Q5U086, Serine/threonine-protein phosphatase, Homo sapiens

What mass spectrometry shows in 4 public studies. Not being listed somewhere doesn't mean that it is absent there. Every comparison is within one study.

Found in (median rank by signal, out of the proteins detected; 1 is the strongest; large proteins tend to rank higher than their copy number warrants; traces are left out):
• T24 cells  no. 2300 of 5700 (1 study)
• craniopharyngioma  no. 2200 of 5300 (1 study)
• AML cells  no. 3300 of 5700 (1 study)
• THP-1 cells  no. 3400 of 4800 (1 study)